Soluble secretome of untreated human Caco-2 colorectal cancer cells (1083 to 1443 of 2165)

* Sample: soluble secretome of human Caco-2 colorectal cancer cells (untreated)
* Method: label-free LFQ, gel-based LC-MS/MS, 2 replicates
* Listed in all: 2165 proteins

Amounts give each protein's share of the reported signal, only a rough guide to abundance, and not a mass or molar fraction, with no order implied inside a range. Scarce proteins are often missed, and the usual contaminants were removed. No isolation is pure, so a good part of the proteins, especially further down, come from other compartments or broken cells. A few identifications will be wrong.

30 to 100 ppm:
AAMP: annotated in: cell membrane and cytoplasm; AASDHPPT: annotated in: cytoplasm and cytosol; ABCE1: annotated in: cytoplasm and mitochondrion; ACBD3: annotated in: Golgi and mitochondrion; ACOT1/ACOT2: annotated in: cytoplasm and cytosol; ACTL8: annotated in: cytoplasm and cytoskeleton; ACTR1A: annotated in: cytoplasm and cytoskeleton; ADAM17: annotated in: cell membrane; ADK: annotated in: nucleus and cytoplasm; AGL: annotated in: cytoplasm; AIFM1: annotated in: mitochondrion and cytoplasm; AIMP2: annotated in: cytoplasm and cytosol; AK1/AK5: annotated in: cytoplasm; AKR1B1: annotated in: cytoplasm; AKR1C2: annotated in: cytoplasm and cytosol; ALDH16A1; ALPG: annotated in: cell membrane; AP1M2: annotated in: Golgi and cytoplasmic vesicle; AP2A2: annotated in: cell membrane and membrane; AP2M1: annotated in: cell membrane and membrane; ARHGAP1: annotated in: cytoplasm; ARPC1A: annotated in: cytoplasm and cytoskeleton; B3GNT3: annotated in: Golgi; BCAT1: annotated in: cytoplasm; BCCIP: annotated in: nucleus and cytoplasm; BOLA2: annotated in: cytoplasm and nucleus; BZW2: annotated in: cytoplasm.
C1R: annotated in: secreted and cell surface; C1RL: annotated in: secreted; C4BPB: annotated in: secreted; CA13; CADM1: annotated in: cell membrane and synapse; CADM4: annotated in: membrane; CAPN2: annotated in: cytoplasm and cell membrane; CARHSP1: annotated in: cytoplasm and p-body; CARM1: annotated in: nucleus and cytoplasm; CASP3: annotated in: cytoplasm; CCDC134: annotated in: endoplasmic reticulum and secreted; CCL15/CCL3/CCL23: annotated in: secreted; CCN2: annotated in: secreted and extracellular space; CD14: annotated in: cell membrane and secreted; CD2AP: annotated in: cytoplasm and cytoskeleton; CDC37: annotated in: cytoplasm; CEACAM1/CEACAM8: annotated in: cell membrane and lateral cell membrane; CEACAM6: annotated in: cell membrane and apical cell membrane; CEL: annotated in: secreted; CFL2: annotated in: nucleus and cytoplasm; CIRBP: annotated in: nucleus and nucleoplasm; CKAP5: annotated in: cytoplasm and cytoskeleton; CLDN4: annotated in: cell junction and tight junction; CLIP1: annotated in: cytoplasm and cytoskeleton; CLTB: annotated in: cytoplasmic vesicle membrane and membrane; CMBL: annotated in: cytoplasm and cytosol; CNPY2: annotated in: endoplasmic reticulum.
COPS5: annotated in: cytoplasm and cytosol; COX6B1: annotated in: mitochondrion; CPNE1: annotated in: nucleus and cytoplasm; CRABP1: annotated in: cytoplasm; CREG2: annotated in: secreted; CTBP1: annotated in: cytoplasm and nucleus; CTSS: annotated in: lysosome and secreted; CUL1; CUL4B: annotated in: cytoplasm and nucleus; CUTA; CXCL16: annotated in: cell membrane and secreted; CYFIP1: annotated in: cytoplasm and perinuclear region; DAZAP1: annotated in: cytoplasm and nucleus; DCTN1: annotated in: cytoplasm and cytoskeleton; DCTN2: annotated in: cytoplasm and cytoskeleton; DCUN1D1: annotated in: nucleus and cytoplasm; DDX23: annotated in: nucleus and chromosome; DDX39A: annotated in: nucleus and cytoplasm; DDX42: annotated in: cytoplasm and nucleus; DDX46: annotated in: nucleus and cajal body; DDX5: annotated in: nucleus and nucleolus; DHX15: annotated in: nucleus and nucleolus; DIS3: annotated in: cytoplasm and nucleus; DKC1: annotated in: nucleus and nucleolus; DLG1: annotated in: cell membrane and basolateral cell membrane; DNAJC9: annotated in: nucleus and cytoplasm; DNM2: annotated in: cytoplasm and cytoskeleton.
DUT: annotated in: nucleus and mitochondrion; DYNLL1: annotated in: cytoplasm and cytoskeleton; ECHS1: annotated in: mitochondrion; EIF3K: annotated in: nucleus and cytoplasm; EIF4B; EIF4G2; EIF4H: annotated in: cytoplasm and perinuclear region; ELOC: annotated in: nucleus; EPHB2: annotated in: cell membrane and cell projection; EPHB4/EPHA8: annotated in: cell membrane; EXOSC4: annotated in: cytoplasm and nucleus; EXOSC7: annotated in: nucleus and nucleolus; FABP3: annotated in: cytoplasm; FCGRT: annotated in: cell membrane and endosome membrane; FGFBP3: annotated in: secreted; FGFR4: annotated in: cell membrane and endosome; G3BP2: annotated in: cytoplasm and stress granule; GALNT1/GALNT13: annotated in: Golgi and secreted; GALNT3: annotated in: Golgi; GALNT5: annotated in: Golgi; GBE1; GCLC; GFUS; GMDS; GMFB; GMPR2; GNAS: annotated in: cell membrane.
GPD1: annotated in: cytoplasm; GPS1: annotated in: cytoplasm and nucleus; H2AZ2/H2AZ1: annotated in: nucleus and chromosome; HABP2: annotated in: secreted; HCFC1/HCFC2: annotated in: cytoplasm and nucleus; HDAC2: annotated in: nucleus and cytoplasm; HDHD3; HIBCH: annotated in: mitochondrion; HNRNPUL1: annotated in: nucleus; HNRNPUL2: annotated in: nucleus; HSPBP1; IGFBP7: annotated in: secreted; IL1RAP: annotated in: cell membrane and secreted; IPO9: annotated in: cytoplasm and nucleus; IQGAP2; ISG15: annotated in: cytoplasm and secreted; LGALS2; LOX: annotated in: secreted and extracellular space; LRPAP1: annotated in: rough endoplasmic reticulum lumen and endoplasmic reticulum; LSM3: annotated in: nucleus; LSM6: annotated in: cytoplasm and nucleus; LSM8: annotated in: nucleus; LTBP1: annotated in: secreted and extracellular space; LUC7L3: annotated in: nucleus; LYPLA1: annotated in: cytoplasm and cell membrane; LYPLA2: annotated in: cytoplasm; MAP2K1: annotated in: cytoplasm and cytoskeleton.
MAPK13; MAPK14: annotated in: cytoplasm and nucleus; MATN3: annotated in: secreted; MCM5: annotated in: nucleus and chromosome; MCTS1: annotated in: cytoplasm; MEAK7: annotated in: membrane and cytoplasm; METAP2: annotated in: cytoplasm; METRNL: annotated in: secreted; MGAT1: annotated in: Golgi and cytoplasm; MGMT: annotated in: nucleus; MSH2: annotated in: nucleus and chromosome; MTAP: annotated in: cytoplasm and nucleus; MTPN: annotated in: cytoplasm and nucleus; MVD: annotated in: cytoplasm; NAA25: annotated in: cytoplasm; NAGK; NANS; NAP1L1: annotated in: nucleus and melanosome; NARS1: annotated in: cytoplasm; NEDD8: annotated in: nucleus; NIF3L1: annotated in: cytoplasm and nucleus; NMT1/NMT2: annotated in: cytoplasm and cytosol; NOMO1: annotated in: endoplasmic reticulum; NQO2: annotated in: cytoplasm; NSUN2: annotated in: nucleus and nucleolus; NT5DC1; NUDT4: annotated in: cytoplasm.
NUDT9: annotated in: mitochondrion; NUP37: annotated in: chromosome and centromere; OAT: annotated in: mitochondrion; OCLN: annotated in: cell membrane and cell junction; OLR1: annotated in: cell membrane and membrane raft; OSBP: annotated in: cytoplasm and cytosol; PABPC4/PABPC4L: annotated in: cytoplasm; PAIP1: annotated in: cytoplasm; PCDHAC2: annotated in: cell membrane; PCNP: annotated in: nucleus; PDCD6: annotated in: endoplasmic reticulum and cytoplasmic vesicle; PDGFRB: annotated in: cell membrane and cytoplasmic vesicle; PDIA5: annotated in: endoplasmic reticulum; PFAS: annotated in: cytoplasm; PFDN2: annotated in: nucleus and cytoplasm; PFN2: annotated in: cytoplasm and cytoskeleton; PHF5A: annotated in: nucleus; PIN4: annotated in: nucleus and nucleolus; PLAUR: annotated in: cell membrane and cell projection; PLCB3: annotated in: cytoplasm and membrane; PLD3: annotated in: endoplasmic reticulum and lysosome; PLRG1: annotated in: nucleus; PNLIPRP2: annotated in: secreted and zymogen granule membrane; POLR2E: annotated in: nucleus and nucleolus; POLR2H: annotated in: nucleus and nucleolus; PPCS; PPID: annotated in: cytoplasm and nucleus.
PPIF: annotated in: mitochondrion; PPP1R7: annotated in: nucleus; PPP2R2A/PPP2R2C/PPP2R2B; PPP6C: annotated in: mitochondrion and cytoplasm; PPT2: annotated in: lysosome; PRKACA/PRKACB: annotated in: cytoplasm and cell membrane; PRMT5: annotated in: cytoplasm and nucleus; PRPF4: annotated in: nucleus; PRPS1; PSMD9; PTMA: annotated in: nucleus; PTPA: annotated in: cytoplasm and nucleus; PTPN11: annotated in: cytoplasm and nucleus; PUDP; PURA: annotated in: nucleus; RAB14: annotated in: recycling endosome and early endosome membrane; RAB1A: annotated in: Golgi and endoplasmic reticulum; RAB5C: annotated in: cell membrane and early endosome membrane; RAB8A: annotated in: cell membrane and Golgi; RAE1: annotated in: cytoplasm and nucleus; RBBP9; RBM12: annotated in: nucleus; RBX1: annotated in: cytoplasm and nucleus; RO60: annotated in: cytoplasm; RPL13: annotated in: cytoplasm; RPL17: annotated in: cytoplasm; RPL18A: annotated in: cytoplasm.
RPL22: annotated in: cytoplasm; RPL9: annotated in: cytoplasm; RPLP2/RPLP1; RPS13: annotated in: cytoplasm and nucleus; RPS6KA3/MAST3/MAST1/…: annotated in: nucleus and cytoplasm; SAFB: annotated in: nucleus; SCP2: annotated in: peroxisome and cytoplasm; SCRN2; SEC23B: annotated in: cytoplasmic vesicle and copii-coated vesicle membrane; SEC24A: annotated in: cytoplasmic vesicle and copii-coated vesicle membrane; SEMA3A: annotated in: secreted; SEMA3C: annotated in: secreted; SEMA4B: annotated in: membrane; SEMA7A: annotated in: cell membrane; SERPINA10: annotated in: secreted; SERPINI1: annotated in: secreted and cytoplasmic vesicle; SEZ6L2: annotated in: cell membrane and endoplasmic reticulum; SF1: annotated in: nucleus; SGCE: annotated in: cell membrane and sarcolemma; SGTA: annotated in: cytoplasm and nucleus; SH3BGRL: annotated in: cytoplasm and cytosol; SH3BGRL2: annotated in: nucleus; SMARCC2: annotated in: nucleus; SMPD1: annotated in: lysosome and lipid droplet; SMPDL3B: annotated in: secreted and cell membrane; SNRPA1: annotated in: nucleus; SNU13: annotated in: nucleus and nucleolus.
SNX12: annotated in: membrane; SORT1: annotated in: Golgi and endosome membrane; SPR: annotated in: cytoplasm; SRC: annotated in: cell membrane and mitochondrion; SRM; SRSF10/SRSF12: annotated in: nucleus and cytoplasm; SSRP1: annotated in: nucleus and nucleolus; STAM: annotated in: cytoplasm and early endosome membrane; STAMBP: annotated in: nucleus and membrane; STAU1: annotated in: cytoplasm and rough endoplasmic reticulum; STMN1: annotated in: cytoplasm and cytoskeleton; STXBP2; SUCLG2: annotated in: mitochondrion; SULT2A1: annotated in: cytoplasm; SUMO1: annotated in: nucleus and cytoplasm; SUPT6H: annotated in: nucleus; SUSD2: annotated in: cell membrane; TENM3: annotated in: cell membrane and cell projection; TGFB1: annotated in: secreted and extracellular space; THUMPD1; TKFC; TMEM132A: annotated in: Golgi and endoplasmic reticulum; TMPO: annotated in: nucleus and chromosome; TOLLIP: annotated in: cytoplasm and endosome; TP53I3; TPM1: annotated in: cytoplasm and cytoskeleton; TRIP10: annotated in: cytoplasm and cytoskeleton.
TSG101: annotated in: cytoplasm and early endosome membrane; TTC13; TTLL12: annotated in: cytoplasm and midbody; TUBA4A: annotated in: cytoplasm and cytoskeleton; TWF2: annotated in: cytoplasm and cytoskeleton; TXNDC12: annotated in: endoplasmic reticulum; U2AF1/U2AF1L4: annotated in: nucleus; UBE2D3: annotated in: cell membrane and endosome membrane; UBE2M; UBE2V2; UBLCP1: annotated in: nucleus; UFC1; USP39: annotated in: nucleus; UXS1: annotated in: Golgi; VAPA: annotated in: endoplasmic reticulum and cell membrane; VAPB: annotated in: endoplasmic reticulum; VARS1; VASP: annotated in: cytoplasm and cytoskeleton; WDR12: annotated in: nucleus and nucleolus; WDR5: annotated in: nucleus; XRN2: annotated in: nucleus and nucleolus; XYLT2: annotated in: Golgi and secreted; YARS1: annotated in: cytoplasm and nucleus; ZC3H15: annotated in: cytoplasm and nucleus; ZFR: annotated in: nucleus and cytoplasm; ZNF207: annotated in: nucleus and chromosome; ZPR1: annotated in: nucleus and nucleolus.

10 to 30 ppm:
ADAM23: annotated in: cell membrane and secreted; ALAD: annotated in: cytoplasm and cytosol; ATXN10: annotated in: cytoplasm and perinuclear region; B3GAT3/B3GAT2: annotated in: Golgi; BANF1: annotated in: nucleus and chromosome; BPHL: annotated in: mitochondrion; CCS: annotated in: cytoplasm; CEACAM5: annotated in: cell membrane and apical cell membrane; CHMP1B: annotated in: cytoplasm and cytosol; CPSF1: annotated in: nucleus and nucleoplasm; DCBLD1: annotated in: membrane; DPEP1: annotated in: apical cell membrane and cell projection; ECE1: annotated in: cell membrane; EEF1E1: annotated in: cytoplasm and cytosol; ERBB3: annotated in: cell membrane and secreted.
FARSA: annotated in: cytoplasm; FHL2: annotated in: cytoplasm and nucleus; FNTA; GRPEL1: annotated in: mitochondrion; HAT1: annotated in: nucleus and mitochondrion; HDDC2; IGSF8: annotated in: cell membrane; IHH: annotated in: cell membrane and endoplasmic reticulum; LAD1: annotated in: secreted and extracellular space; LANCL1: annotated in: cytoplasm and cell membrane; LHPP: annotated in: cytoplasm and nucleus; LSM2: annotated in: nucleus; LTBP3: annotated in: secreted and extracellular space; MAT1A; MATN2: annotated in: secreted.
MBTPS1: annotated in: endoplasmic reticulum and Golgi; NAA50: annotated in: cytoplasm and nucleus; NCSTN: annotated in: membrane and cytoplasmic vesicle membrane; NECTIN1: annotated in: cell membrane and cell junction; OGFR: annotated in: cytoplasm and nucleus; P4HA2: annotated in: endoplasmic reticulum; PBDC1; PCDH1: annotated in: cell junction and cell membrane; PCYT1A/PCYT1B: annotated in: cytoplasm and cytosol; PDCD4: annotated in: nucleus and cytoplasm; PFDN6; PHYHIPL; PKP3: annotated in: nucleus and cell junction; PPP3CA: annotated in: cytoplasm and cell membrane; PPP4C: annotated in: cytoplasm and nucleus.
RANGAP1: annotated in: cytoplasm and nucleus; RBM25: annotated in: nucleus and cytoplasm; RPL27: annotated in: cytoplasm and cytosol; RPL4: annotated in: cytoplasm; RPS23: annotated in: cytoplasm and cytosol; S100P: annotated in: nucleus and cytoplasm; SHTN1: annotated in: perikaryon and cell projection; SKIC8: annotated in: nucleus and cytoplasm; SLC4A1AP: annotated in: nucleus and cytoplasm; SMG1: annotated in: nucleus and cytoplasm; SNX9: annotated in: cytoplasmic vesicle membrane and cell membrane; SRP14: annotated in: cytoplasm; SRSF6: annotated in: nucleus; STX7: annotated in: early endosome membrane; SUPT5H: annotated in: nucleus.
TAF15: annotated in: nucleus and cytoplasm; TIMP3: annotated in: secreted and extracellular space; VBP1: annotated in: cytoplasm and nucleus; WDFY1: annotated in: early endosome.